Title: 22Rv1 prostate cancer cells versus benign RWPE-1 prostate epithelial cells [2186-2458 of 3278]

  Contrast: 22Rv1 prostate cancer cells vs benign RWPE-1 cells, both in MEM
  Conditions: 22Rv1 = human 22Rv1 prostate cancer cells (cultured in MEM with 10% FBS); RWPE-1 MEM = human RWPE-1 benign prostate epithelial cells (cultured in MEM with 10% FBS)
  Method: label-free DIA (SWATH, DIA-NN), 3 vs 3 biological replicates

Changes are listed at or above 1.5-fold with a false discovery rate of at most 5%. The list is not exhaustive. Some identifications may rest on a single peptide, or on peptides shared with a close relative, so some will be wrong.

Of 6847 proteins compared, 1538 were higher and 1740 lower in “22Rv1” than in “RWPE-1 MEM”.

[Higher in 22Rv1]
  OMA1, Metalloendopeptidase OMA1, mitochondrial [1.9-fold, 3/3 agree, q=0.0003]
  NCAPH, Condensin complex subunit 2 [1.9-fold, 3/3 agree, q=3e-05]
  NDUFAF1, Complex I intermediate-associated protein 30, mitochondrial [1.9-fold, 3/3 agree, q=8e-05]
  MRPL13, Large ribosomal subunit protein uL13m [1.9-fold, 3/3 agree, q=5e-07]
  LIG1, DNA ligase 1 [1.9-fold, 3/3 agree, q=1e-05]
  CUEDC2, CUE domain-containing protein 2 [1.9-fold, 3/3 agree, q=0.0008]
  IAH1, Isoamyl acetate-hydrolyzing esterase 1 homolog [1.9-fold, 3/3 agree, q=6e-06]
  METTL13, eEF1A lysine and N-terminal methyltransferase [1.9-fold, 3/3 agree, q=1e-05]
  RAB30, Ras-related protein Rab-30 [1.9-fold, 3/3 agree, q=0.02]
  COPS7B, COP9 signalosome complex subunit 7b [1.9-fold, 3/3 agree, q=9e-05]
  GALK1, Galactokinase [1.9-fold, 3/3 agree, q=6e-07]
  HSDL1, Inactive hydroxysteroid dehydrogenase-like protein 1 [1.9-fold, 3/3 agree, q=5e-06]
  HMGCS1, Hydroxymethylglutaryl-CoA synthase, cytoplasmic [1.8-fold, 3/3 agree, q=5e-06]
  NAA25, N-alpha-acetyltransferase 25, NatB auxiliary subunit [1.8-fold, 3/3 agree, q=4e-06]
  GSTK1, Glutathione S-transferase kappa 1 [1.8-fold, 3/3 agree, q=2e-06]
  IFRD1, Interferon-related developmental regulator 1 [1.8-fold, 3/3 agree, q=0.002]
  FIS1, Mitochondrial fission 1 protein [1.8-fold, 3/3 agree, q=4e-05]
  MRPS18A, Large ribosomal subunit protein mL66 [1.8-fold, 3/3 agree, q=2e-05]
  ATP2C1, Calcium-transporting ATPase type 2C member 1 [1.8-fold, 3/3 agree, q=7e-06]
  TBCE, Tubulin-specific chaperone E [1.8-fold, 3/3 agree, q=1e-05]
  CCDC25, Coiled-coil domain-containing protein 25 [1.8-fold, 3/3 agree, q=0.001]
  MPV17L2, Mpv17-like protein 2 [1.8-fold, 3/3 agree, q=0.0001]
  GBA2, Non-lysosomal glucosylceramidase [1.8-fold, 3/3 agree, q=0.002]
  DNAJC10, DnaJ homolog subfamily C member 10 [1.8-fold, 3/3 agree, q=6e-06]
  HSPA13, Heat shock 70 kDa protein 13 [1.8-fold, 3/3 agree, q=3e-06]
  DUT, Deoxyuridine 5'-triphosphate nucleotidohydrolase, mitochondrial [1.8-fold, 3/3 agree, q=2e-06]
  TRIM28, Transcription intermediary factor 1-beta [1.8-fold, 3/3 agree, q=5e-07]
  MRPL49, Large ribosomal subunit protein mL49 [1.8-fold, 3/3 agree, q=1e-06]
  TRIOBP, TRIO and F-actin-binding protein [1.8-fold, 3/3 agree, q=3e-05]
  MSANTD2, Myb/SANT-like DNA-binding domain-containing protein 2 [1.8-fold, 3/3 agree, q=0.03]
  ABHD16A, Phosphatidylserine lipase ABHD16A [1.8-fold, 3/3 agree, q=5e-06]
  RAB4B, Ras-related protein Rab-4B [1.8-fold, 3/3 agree, q=0.004]
  CHCHD10, Coiled-coil-helix-coiled-coil-helix domain-containing protein 10, mitochondrial [1.8-fold, 2/2 agree, q=0.005]
  SKP2, S-phase kinase-associated protein 2 [1.8-fold, 3/3 agree, q=0.0007]
  DIPK2A, Divergent protein kinase domain 2A [1.8-fold, 3/3 agree, q=0.0001]
  FAM136A, Protein FAM136A [1.8-fold, 3/3 agree, q=1e-05]
  WDR91, WD repeat-containing protein 91 [1.8-fold, 3/3 agree, q=0.0001]
  RPL26L1, Ribosomal protein uL24-like [1.8-fold, 3/3 agree, q=9e-06]
  WRN, Bifunctional 3'-5' exonuclease/ATP-dependent helicase WRN [1.8-fold, 3/3 agree, q=0.02]
  RAB4A, Ras-related protein Rab-4A [1.8-fold, 3/3 agree, q=2e-06]
  SCAMP3, Secretory carrier-associated membrane protein 3 [1.8-fold, 3/3 agree, q=7e-07]
  GPR89A/GPR89B, Golgi pH regulator A [1.8-fold, 3/3 agree, q=0.0004]
  PGGT1B, Geranylgeranyl transferase type-1 subunit beta [1.8-fold, 3/3 agree, q=5e-05]
  CHMP2A, Charged multivesicular body protein 2a [1.8-fold, 3/3 agree, q=2e-06]
  LGALS8, Galectin-8 [1.8-fold, 3/3 agree, q=2e-05]
  MID1IP1, Mid1-interacting protein 1 [1.8-fold, 3/3 agree, q=0.02]
  NUDT16, U8 snoRNA-decapping enzyme [1.8-fold, 3/3 agree, q=2e-06]
  MRPS21, Small ribosomal subunit protein bS21m [1.8-fold, 3/3 agree, q=3e-05]
  HMMR, Hyaluronan mediated motility receptor [1.8-fold, 3/3 agree, q=0.0002]
  INPP4B, Inositol polyphosphate 4-phosphatase type II [1.8-fold, 3/3 agree, q=0.005]
  CDK1, Cyclin-dependent kinase 1 [1.8-fold, 3/3 agree, q=4e-07]
  HSD17B8, (3R)-3-hydroxyacyl-CoA dehydrogenase [1.8-fold, 3/3 agree, q=2e-06]
  NACC1, Nucleus accumbens-associated protein 1 [1.8-fold, 3/3 agree, q=1e-05]
  BUB1B, Mitotic checkpoint serine/threonine-protein kinase BUB1 beta [1.8-fold, 3/3 agree, q=0.002]
  MSMO1, Methylsterol monooxygenase 1 [1.8-fold, 3/3 agree, q=5e-06]
  HACD3, Very-long-chain (3R)-3-hydroxyacyl-CoA dehydratase 3 [1.8-fold, 3/3 agree, q=1e-06]
  ZCRB1, Zinc finger CCHC-type and RNA-binding motif-containing protein 1 [1.8-fold, 3/3 agree, q=0.003]
  MDH2, Malate dehydrogenase, mitochondrial [1.8-fold, 3/3 agree, q=5e-07]
  GHDC, GH3 domain-containing protein [1.8-fold, 3/3 agree, q=9e-06]
  DNPH1, 5-hydroxymethyl-dUMP N-hydrolase [1.8-fold, 3/3 agree, q=4e-05]
  MCM10, Protein MCM10 homolog [1.8-fold, 3/3 agree, q=2e-05]
  IARS2, Isoleucine--tRNA ligase, mitochondrial [1.8-fold, 3/3 agree, q=5e-07]
  SRSF9, Serine/arginine-rich splicing factor 9 [1.8-fold, 3/3 agree, q=5e-07]
  TASOR2, Protein TASOR 2 [1.8-fold, 3/3 agree, q=0.001]
  TIMELESS, Protein timeless homolog [1.8-fold, 3/3 agree, q=0.0002]
  ABHD5, 1-acylglycerol-3-phosphate O-acyltransferase ABHD5 [1.8-fold, 3/3 agree, q=0.02]
  LAMTOR4, Ragulator complex protein LAMTOR4 [1.8-fold, 3/3 agree, q=0.0003]
  TPD52, Tumor protein D52 [1.8-fold, 3/3 agree, q=2e-06]
  P4HTM, Transmembrane prolyl 4-hydroxylase [1.8-fold, 3/3 agree, q=0.0004]
  PPOX, Protoporphyrinogen oxidase [1.8-fold, 3/3 agree, q=8e-05]
  SMC4, Structural maintenance of chromosomes protein 4 [1.8-fold, 3/3 agree, q=3e-06]
  TMEM208, Transmembrane protein 208 [1.8-fold, 3/3 agree, q=0.001]
  MORC2, ATPase MORC2 [1.8-fold, 3/3 agree, q=1e-05]
  MRPL14, Large ribosomal subunit protein uL14m [1.8-fold, 3/3 agree, q=5e-06]
  PLPBP, Pyridoxal phosphate homeostasis protein [1.8-fold, 3/3 agree, q=9e-06]
  INTS3, Integrator complex subunit 3 [1.8-fold, 3/3 agree, q=3e-06]
  GCNT1, Beta-1,3-galactosyl-O-glycosyl-glycoprotein beta-1,6-N-acetylglucosaminyltransferase [1.8-fold, 3/3 agree, q=0.0002]
  DHRS4, Dehydrogenase/reductase SDR family member 4 [1.8-fold, 3/3 agree, q=2e-06]
  UFC1, Ubiquitin-fold modifier-conjugating enzyme 1 [1.8-fold, 3/3 agree, q=2e-06]
  FKBP8, Peptidyl-prolyl cis-trans isomerase FKBP8 [1.8-fold, 3/3 agree, q=1e-05]
  SUCLG1, Succinate--CoA ligase [ADP/GDP-forming] subunit alpha, mitochondrial [1.8-fold, 3/3 agree, q=4e-06]
  MBLAC1, Metallo-beta-lactamase domain-containing protein 1 [1.8-fold, 3/3 agree, q=0.0006]
  DENND6A, Protein DENND6A [1.8-fold, 3/3 agree, q=0.002]
  IRS1, Insulin receptor substrate 1 [1.8-fold, 3/3 agree, q=0.006]
  TSC22D2, TSC22 domain family protein 2 [1.8-fold, 3/3 agree, q=0.003]
  PSME4, Proteasome activator complex subunit 4 [1.8-fold, 3/3 agree, q=7e-05]
  ESYT2, Extended synaptotagmin-2 [1.8-fold, 3/3 agree, q=1e-06]
  ASH2L, Set1/Ash2 histone methyltransferase complex subunit ASH2 [1.8-fold, 3/3 agree, q=1e-05]
  MTERF1, Transcription termination factor 1, mitochondrial [1.8-fold, 3/3 agree, q=0.004]
  CADM4, Cell adhesion molecule 4 [1.8-fold, 3/3 agree, q=0.002]
  MKRN2, E3 ubiquitin-protein ligase makorin-2 [1.8-fold, 3/3 agree, q=0.002]
  ARF4, ADP-ribosylation factor 4 [1.8-fold, 3/3 agree, q=4e-05]
  DIP2A, Disco-interacting protein 2 homolog A [1.8-fold, 3/3 agree, q=0.0007]
  TSTD1, Thiosulfate:glutathione sulfurtransferase [1.8-fold, 3/3 agree, q=0.0001]
  FAM117B, Protein FAM117B [1.8-fold, 3/3 agree, q=0.001]
  MRPS30, Large ribosomal subunit protein mL65 [1.8-fold, 3/3 agree, q=8e-06]
  ETFRF1, Electron transfer flavoprotein regulatory factor 1 [1.8-fold, 3/3 agree, q=1e-05]
  MPST, 3-mercaptopyruvate sulfurtransferase [1.8-fold, 3/3 agree, q=2e-06]
  PHC3, Polyhomeotic-like protein 3 [1.8-fold, 3/3 agree, q=0.0002]
  MCCC1, Methylcrotonoyl-CoA carboxylase subunit alpha, mitochondrial [1.8-fold, 3/3 agree, q=1e-06]
  CNOT10, CCR4-NOT transcription complex subunit 10 [1.8-fold, 3/3 agree, q=6e-05]
  C6orf120, UPF0669 protein C6orf120 [1.8-fold, 3/3 agree, q=0.005]
  ISOC1, Isochorismatase domain-containing protein 1 [1.8-fold, 3/3 agree, q=9e-06]
  SMAD2, Mothers against decapentaplegic homolog 2 [1.8-fold, 3/3 agree, q=0.0004]
  NDUFAF3, NADH dehydrogenase [ubiquinone] 1 alpha subcomplex assembly factor 3 [1.8-fold, 3/3 agree, q=0.0002]
  CBR4, 3-oxoacyl-[acyl-carrier-protein] reductase [1.8-fold, 3/3 agree, q=0.0003]
  COX17, Cytochrome c oxidase copper chaperone [1.8-fold, 3/3 agree, q=0.005]
  ERI1, 3'-5' exoribonuclease 1 [1.8-fold, 3/3 agree, q=0.01]
  CEP97, Centrosomal protein of 97 kDa [1.8-fold, 3/3 agree, q=8e-06]
  THTPA, Thiamine-triphosphatase [1.8-fold, 3/3 agree, q=5e-05]
  SPPL2B, Signal peptide peptidase-like 2B [1.8-fold, 3/3 agree, q=0.003]
  FAM76B, Protein FAM76B [1.8-fold, 3/3 agree, q=0.003]
  AMZ2, Archaemetzincin-2 [1.8-fold, 3/3 agree, q=0.001]
  TCEA1, Transcription elongation factor A protein 1 [1.8-fold, 3/3 agree, q=8e-06]
  UBE2O, (E3-independent) E2 ubiquitin-conjugating enzyme [1.7-fold, 3/3 agree, q=2e-06]
  KIF1A, Kinesin-like protein KIF1A [1.7-fold, 3/3 agree, q=1e-05]
  ZNF217, Zinc finger protein 217 [1.7-fold, 3/3 agree, q=8e-05]
  NDUFV2, NADH dehydrogenase [ubiquinone] flavoprotein 2, mitochondrial [1.7-fold, 3/3 agree, q=1e-06]
  MAP1S, Microtubule-associated protein 1S [1.7-fold, 3/3 agree, q=6e-06]
  NCOA2, Nuclear receptor coactivator 2 [1.7-fold, 3/3 agree, q=0.0004]
  EPS8, Epidermal growth factor receptor kinase substrate 8 [1.7-fold, 3/3 agree, q=0.0004]
  ATP9A, Probable phospholipid-transporting ATPase IIA [1.7-fold, 3/3 agree, q=0.0001]
  FXR2, RNA-binding protein FXR2 [1.7-fold, 3/3 agree, q=7e-06]
  VPS36, Vacuolar protein-sorting-associated protein 36 [1.7-fold, 3/3 agree, q=1e-05]
  LAP3, Cytosol aminopeptidase [1.7-fold, 3/3 agree, q=5e-06]
  CLSTN1, Calsyntenin-1 [1.7-fold, 3/3 agree, q=0.004]
  ITFG1, T-cell immunomodulatory protein [1.7-fold, 3/3 agree, q=0.0003]
  MRPL3, Large ribosomal subunit protein uL3m [1.7-fold, 3/3 agree, q=1e-06]
  TDP2, Tyrosyl-DNA phosphodiesterase 2 [1.7-fold, 3/3 agree, q=6e-05]
  PNKP, Bifunctional polynucleotide phosphatase/kinase [1.7-fold, 3/3 agree, q=2e-05]
  ADAM15, Disintegrin and metalloproteinase domain-containing protein 15 [1.7-fold, 3/3 agree, q=7e-05]
  VPS26B, Vacuolar protein sorting-associated protein 26B [1.7-fold, 3/3 agree, q=4e-05]
  CARS2, Probable cysteine--tRNA ligase, mitochondrial [1.7-fold, 3/3 agree, q=3e-06]
  RLIG1, RNA ligase 1 [1.7-fold, 3/3 agree, q=9e-05]
  MRPL11, Large ribosomal subunit protein uL11m [1.7-fold, 3/3 agree, q=4e-06]
  ATP6V1E1, V-type proton ATPase subunit E 1 [1.7-fold, 3/3 agree, q=8e-06]
  ANKRD52, Serine/threonine-protein phosphatase 6 regulatory ankyrin repeat subunit C [1.7-fold, 3/3 agree, q=0.001]

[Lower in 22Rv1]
  TAOK3, Serine/threonine-protein kinase TAO3 [1.9-fold, 3/3 agree, q=3e-06]
  MT-CO3, Cytochrome c oxidase subunit 3 [1.9-fold, 3/3 agree, q=0.003]
  ACOT8, Acyl-coenzyme A thioesterase 8 [1.9-fold, 3/3 agree, q=2e-06]
  IMP3, U3 small nucleolar ribonucleoprotein protein IMP3 [1.9-fold, 3/3 agree, q=6e-06]
  LTN1, E3 ubiquitin-protein ligase listerin [1.9-fold, 3/3 agree, q=5e-05]
  TCEAL3, Transcription elongation factor A protein-like 3 [1.9-fold, 3/3 agree, q=0.0002]
  HADHB, Trifunctional enzyme subunit beta, mitochondrial [1.9-fold, 3/3 agree, q=5e-07]
  COMMD4, COMM domain-containing protein 4 [1.9-fold, 3/3 agree, q=5e-05]
  COMMD1, COMM domain-containing protein 1 [1.9-fold, 3/3 agree, q=0.002]
  CTIF, CBP80/20-dependent translation initiation factor [1.9-fold, 3/3 agree, q=0.004]
  DPY19L1, Protein C-mannosyl-transferase DPY19L1 [1.9-fold, 3/3 agree, q=0.006]
  TRIM32, E3 ubiquitin-protein ligase TRIM32 [1.9-fold, 3/3 agree, q=5e-05]
  GOPC, Golgi-associated PDZ and coiled-coil motif-containing protein [1.9-fold, 3/3 agree, q=1e-05]
  HDGFL3, Hepatoma-derived growth factor-related protein 3 [1.9-fold, 3/3 agree, q=0.0005]
  TSC1, Hamartin [1.9-fold, 3/3 agree, q=0.007]
  ADAM17, Disintegrin and metalloproteinase domain-containing protein 17 [1.9-fold, 3/3 agree, q=6e-05]
  RBM12B, RNA-binding protein 12B [1.9-fold, 3/3 agree, q=6e-05]
  ZCCHC9, Zinc finger CCHC domain-containing protein 9 [1.9-fold, 2/2 agree, q=0.007]
  NSMCE4A, Non-structural maintenance of chromosomes element 4 homolog A [1.9-fold, 3/3 agree, q=0.0003]
  HSPA12A, Heat shock 70 kDa protein 12A [1.9-fold, 2/2 agree, q=0.006]
  RNF213, E3 ubiquitin-protein ligase RNF213 [1.9-fold, 3/3 agree, q=6e-05]
  MEN1, Menin [1.9-fold, 3/3 agree, q=0.0004]
  FRYL, Protein furry homolog-like [1.9-fold, 3/3 agree, q=8e-06]
  RAB8B, Ras-related protein Rab-8B [1.9-fold, 2/2 agree, q=0.002]
  ILRUN, Protein ILRUN [1.9-fold, 3/3 agree, q=0.008]
  ANKRD49, Ankyrin repeat domain-containing protein 49 [1.9-fold, 3/3 agree, q=0.01]
  SRXN1, Sulfiredoxin-1 [1.9-fold, 3/3 agree, q=3e-05]
  PPIC, Peptidyl-prolyl cis-trans isomerase C [1.9-fold, 3/3 agree, q=4e-05]
  METTL16, RNA N(6)-adenosine-methyltransferase METTL16 [1.9-fold, 3/3 agree, q=0.0008]
  SMN1, Survival motor neuron protein [1.9-fold, 3/3 agree, q=1e-05]
  ADGRG6, Adhesion G-protein coupled receptor G6 [1.9-fold, 3/3 agree, q=0.001]
  EML2, Echinoderm microtubule-associated protein-like 2 [1.9-fold, 3/3 agree, q=3e-06]
  TMEM87A, Transmembrane protein 87A [1.9-fold, 3/3 agree, q=8e-07]
  DCAF13, DDB1- and CUL4-associated factor 13 [1.9-fold, 3/3 agree, q=2e-05]
  SAMD8, Sphingomyelin synthase-related protein 1 [1.9-fold, 3/3 agree, q=0.004]
  RP2, Protein XRP2 [1.9-fold, 3/3 agree, q=3e-06]
  ZNRD2, Protein ZNRD2 [1.9-fold, 3/3 agree, q=0.001]
  CTNND1, Catenin delta-1 [1.9-fold, 3/3 agree, q=4e-07]
  DDX19A, ATP-dependent RNA helicase DDX19A [1.9-fold, 3/3 agree, q=7e-06]
  SDF2, Stromal cell-derived factor 2 [1.9-fold, 3/3 agree, q=0.001]
  LAMP2, Lysosome-associated membrane glycoprotein 2 [1.9-fold, 3/3 agree, q=4e-06]
  CEP350, Centrosome-associated protein 350 [1.9-fold, 3/3 agree, q=0.006]
  TAX1BP1, Tax1-binding protein 1 [1.9-fold, 3/3 agree, q=2e-06]
  VRK1, Serine/threonine-protein kinase VRK1 [1.9-fold, 3/3 agree, q=1e-05]
  PES1, Pescadillo homolog [1.9-fold, 3/3 agree, q=7e-06]
  TCOF1, Treacle protein [1.9-fold, 3/3 agree, q=3e-05]
  USP3, Ubiquitin carboxyl-terminal hydrolase 3 [1.9-fold, 3/3 agree, q=2e-05]
  TPD52L1, Tumor protein D53 [1.9-fold, 3/3 agree, q=4e-05]
  SFT2D3, Vesicle transport protein SFT2C [1.9-fold, 3/3 agree, q=6e-05]
  NRAS, GTPase NRas [1.9-fold, 3/3 agree, q=2e-06]
  NMNAT1, Nicotinamide/nicotinic acid mononucleotide adenylyltransferase 1 [1.9-fold, 3/3 agree, q=1e-05]
  PRORP, Mitochondrial ribonuclease P catalytic subunit [1.8-fold, 3/3 agree, q=1e-05]
  DDX31, ATP-dependent DNA helicase DDX31 [1.8-fold, 3/3 agree, q=6e-05]
  MMGT1, ER membrane protein complex subunit 5 [1.8-fold, 3/3 agree, q=0.0001]
  NANS, N-acetylneuraminate-9-phosphate synthase [1.8-fold, 3/3 agree, q=6e-07]
  TP53BP1, TP53-binding protein 1 [1.8-fold, 3/3 agree, q=5e-06]
  STK10, Serine/threonine-protein kinase 10 [1.8-fold, 3/3 agree, q=0.001]
  GNAQ, Guanine nucleotide-binding protein G(q) subunit alpha [1.8-fold, 3/3 agree, q=2e-06]
  TOM1L2, TOM1-like protein 2 [1.8-fold, 3/3 agree, q=9e-05]
  TOMM34, Mitochondrial import receptor subunit TOM34 [1.8-fold, 3/3 agree, q=2e-06]
  TSPAN14, Tetraspanin-14 [1.8-fold, 3/3 agree, q=6e-05]
  DCAF5, DDB1- and CUL4-associated factor 5 [1.8-fold, 3/3 agree, q=0.007]
  NPTN, Neuroplastin [1.8-fold, 3/3 agree, q=9e-06]
  PPP2R5C, Serine/threonine-protein phosphatase 2A 56 kDa regulatory subunit gamma isoform [1.8-fold, 3/3 agree, q=5e-05]
  MFF, Mitochondrial fission factor [1.8-fold, 3/3 agree, q=0.0009]
  EMC2, ER membrane protein complex subunit 2 [1.8-fold, 3/3 agree, q=2e-05]
  ISG20, Interferon-stimulated gene 20 kDa protein [1.8-fold, 3/3 agree, q=0.001]
  WDR46, WD repeat-containing protein 46 [1.8-fold, 3/3 agree, q=4e-05]
  SGTB, Small glutamine-rich tetratricopeptide repeat-containing protein beta [1.8-fold, 3/3 agree, q=0.0002]
  MPHOSPH10, U3 small nucleolar ribonucleoprotein protein MPP10 [1.8-fold, 3/3 agree, q=1e-05]
  POLR2M, DNA-directed RNA polymerase II subunit GRINL1A [1.8-fold, 2/2 agree, q=0.02]
  SH3BGRL, Adapter SH3BGRL [1.8-fold, 3/3 agree, q=0.0007]
  FZD6, Frizzled-6 [1.8-fold, 3/3 agree, q=0.0003]
  CYB5R1, NADH-cytochrome b5 reductase 1 [1.8-fold, 3/3 agree, q=9e-07]
  IMP4, U3 small nucleolar ribonucleoprotein protein IMP4 [1.8-fold, 3/3 agree, q=5e-06]
  TDRD7, Tudor domain-containing protein 7 [1.8-fold, 3/3 agree, q=0.002]
  WDR3, WD repeat-containing protein 3 [1.8-fold, 3/3 agree, q=2e-05]
  DDR1, Epithelial discoidin domain-containing receptor 1 [1.8-fold, 3/3 agree, q=8e-05]
  CXADR, Coxsackievirus and adenovirus receptor [1.8-fold, 3/3 agree, q=7e-05]
  SLC35F6, Solute carrier family 35 member F6 [1.8-fold, 3/3 agree, q=4e-06]
  RNF113A, E3 ubiquitin-protein ligase RNF113A [1.8-fold, 3/3 agree, q=0.0006]
  SLC31A1, High affinity copper uptake protein 1 [1.8-fold, 3/3 agree, q=0.001]
  TFE3, Transcription factor E3 [1.8-fold, 2/2 agree, q=0.008]
  TMA16, Translation machinery-associated protein 16 [1.8-fold, 3/3 agree, q=8e-07]
  SMARCA5, SWI/SNF-related matrix-associated actin-dependent regulator of chromatin subfamily A member 5 [1.8-fold, 3/3 agree, q=6e-07]
  DLG5, Disks large homolog 5 [1.8-fold, 3/3 agree, q=0.02]
  HNRNPL, Heterogeneous nuclear ribonucleoprotein L [1.8-fold, 3/3 agree, q=2e-06]
  C1orf174, UPF0688 protein C1orf174 [1.8-fold, 3/3 agree, q=0.001]
  DUSP12, Dual specificity protein phosphatase 12 [1.8-fold, 3/3 agree, q=0.0002]
  GAR1, H/ACA ribonucleoprotein complex subunit 1 [1.8-fold, 3/3 agree, q=1e-05]
  GLUD1, Glutamate dehydrogenase 1, mitochondrial [1.8-fold, 3/3 agree, q=1e-06]
  TPRG1L, Tumor protein p63-regulated gene 1-like protein [1.8-fold, 3/3 agree, q=0.0003]
  OSTM1, Osteopetrosis-associated transmembrane protein 1 [1.8-fold, 3/3 agree, q=0.007]
  DERA, Deoxyribose-phosphate aldolase [1.8-fold, 3/3 agree, q=8e-06]
  BCCIP, BRCA2 and CDKN1A-interacting protein [1.8-fold, 3/3 agree, q=0.0002]
  UTP4, U3 small nucleolar RNA-associated protein 4 homolog [1.8-fold, 3/3 agree, q=0.0002]
  REL, Proto-oncogene c-Rel [1.8-fold, 3/3 agree, q=5e-05]
  PREP, Prolyl endopeptidase [1.8-fold, 3/3 agree, q=3e-06]
  MKNK1, MAP kinase-interacting serine/threonine-protein kinase 1 [1.8-fold, 2/2 agree, q=0.004]
  AVEN, Cell death regulator Aven [1.8-fold, 3/3 agree, q=0.03]
  CTNNBL1, Beta-catenin-like protein 1 [1.8-fold, 3/3 agree, q=5e-05]
  FAHD1, Oxaloacetate tautomerase FAHD1, mitochondrial [1.8-fold, 3/3 agree, q=1e-06]
  EIF2S2, Eukaryotic translation initiation factor 2 subunit 2 [1.8-fold, 3/3 agree, q=1e-06]
  NOP56, Nucleolar protein 56 [1.8-fold, 3/3 agree, q=5e-07]
  MPZL1, Myelin protein zero-like protein 1 [1.8-fold, 3/3 agree, q=8e-06]
  HADHA, Trifunctional enzyme subunit alpha, mitochondrial [1.8-fold, 3/3 agree, q=5e-07]
  DCTN2, Dynactin subunit 2 [1.8-fold, 3/3 agree, q=5e-07]
  ARL6IP5, PRA1 family protein 3 [1.8-fold, 3/3 agree, q=0.0001]
  CCNH, Cyclin-H [1.8-fold, 3/3 agree, q=0.0004]
  MAGED4, Melanoma-associated antigen D4 [1.8-fold, 2/2 agree, q=0.01]
  RNF181, E3 ubiquitin-protein ligase RNF181 [1.8-fold, 3/3 agree, q=0.0002]
  NAT10, RNA cytidine acetyltransferase [1.8-fold, 3/3 agree, q=5e-07]
  APOE, Apolipoprotein E [1.8-fold, 3/3 agree, q=0.0004]
  CAP1, Adenylyl cyclase-associated protein 1 [1.8-fold, 3/3 agree, q=5e-07]
  CSTF1, Cleavage stimulation factor subunit 1 [1.8-fold, 3/3 agree, q=2e-06]
  NSA2, Ribosome biogenesis protein NSA2 homolog [1.8-fold, 3/3 agree, q=6e-05]
  ARID1A, AT-rich interactive domain-containing protein 1A [1.8-fold, 3/3 agree, q=0.01]
  COX19, Cytochrome c oxidase assembly protein COX19 [1.8-fold, 3/3 agree, q=0.005]
  LTA4H, Leukotriene A-4 hydrolase [1.8-fold, 3/3 agree, q=8e-07]
  AUP1, Lipid droplet-regulating VLDL assembly factor AUP1 [1.8-fold, 3/3 agree, q=1e-05]
  STK3, Serine/threonine-protein kinase 3 [1.8-fold, 3/3 agree, q=0.0001]
  LPIN3, Phosphatidate phosphatase LPIN3 [1.8-fold, 3/3 agree, q=0.004]
  DENR, Density-regulated protein [1.8-fold, 3/3 agree, q=2e-05]
  APOOL, MICOS complex subunit MIC27 [1.8-fold, 3/3 agree, q=3e-06]
  ACTR1A, Alpha-centractin [1.8-fold, 3/3 agree, q=5e-06]
  KRR1, KRR1 small subunit processome component homolog [1.8-fold, 3/3 agree, q=1e-05]
  MCUR1, Mitochondrial calcium uniporter regulator 1 [1.8-fold, 3/3 agree, q=0.0001]
  EMC8, ER membrane protein complex subunit 8 [1.8-fold, 3/3 agree, q=0.002]
  TBL3, Transducin beta-like protein 3 [1.8-fold, 3/3 agree, q=5e-06]
  NRM, Nurim [1.8-fold, 3/3 agree, q=3e-06]
  DOCK1, Dedicator of cytokinesis protein 1 [1.8-fold, 3/3 agree, q=7e-05]
  NCOA3, Nuclear receptor coactivator 3 [1.8-fold, 3/3 agree, q=0.02]
  ETF1, Eukaryotic peptide chain release factor subunit 1 [1.8-fold, 3/3 agree, q=2e-06]
  CEP250, Centrosome-associated protein CEP250 [1.8-fold, 2/2 agree, q=0.007]
  SNAP23, Synaptosomal-associated protein 23 [1.8-fold, 3/3 agree, q=2e-05]
  YTHDF1, YTH domain-containing family protein 1 [1.8-fold, 3/3 agree, q=0.0003]